== Sus scrofa Ig-like domain-containing protein (A0A8W4FIK4) ==

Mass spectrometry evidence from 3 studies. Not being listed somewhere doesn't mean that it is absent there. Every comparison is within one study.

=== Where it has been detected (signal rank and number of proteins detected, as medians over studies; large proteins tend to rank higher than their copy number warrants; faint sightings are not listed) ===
• blood serum [rank 6 of 320 (1 study)]
• pancreas [rank 160 of 6000 (1 study)]
• liver [rank 110 of 1900 (1 study)]